## Outer membrane protein, OmpA family (BT_1194) in Bacteroides thetaiotaomicron [Q8A8H3]

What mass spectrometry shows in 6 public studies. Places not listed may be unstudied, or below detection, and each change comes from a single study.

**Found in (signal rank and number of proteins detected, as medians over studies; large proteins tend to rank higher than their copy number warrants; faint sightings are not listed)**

cultured cells (Bacteroides thetaiotaomicron with Agathobacter rectalis): #120 of 2000 (1 study)
cultured cells: #120 of 1900 (4 studies, 63 to 260)

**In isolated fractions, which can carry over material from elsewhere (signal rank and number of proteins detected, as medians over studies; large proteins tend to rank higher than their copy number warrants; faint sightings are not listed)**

cultured cells, membranes: #27 of 3200 (1 study)
cultured cells, outer membrane vesicles: #51 of 760 (1 study)

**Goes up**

outer membrane vesicles from cultures of Bacteroides thetaiotaomicron VPI-5482; glucose-6-phosphate dehydrogenase (BT1221) deletion vs wild type: 2.1x (n=5)
whole cells of Bacteroides thetaiotaomicron VPI-5482; BT1221 (G6PDH) deletion vs wild type: 2.1x (n=6)
whole cells of Bacteroides thetaiotaomicron VPI-5482; rokA (glucokinase) deletion vs wild type: 1.6x (n=5)

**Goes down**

Bacteroides thetaiotaomicron VPI-5482 cultures in minimal medium; egg-white protein vs glucose as sole carbon source: 1.7x (n=3)
Bacteroides thetaiotaomicron VPI-5482 cultures in minimal medium; mucin vs glucose as sole carbon source: 2.6x (n=3)
Bacteroides thetaiotaomicron VPI-5482 cultures in minimal medium; soy protein vs glucose as sole carbon source: 2.6x (n=3)
Bacteroides thetaiotaomicron VPI-5482 cultures in minimal medium; yeast protein vs glucose as sole carbon source: 2.1x (n=3)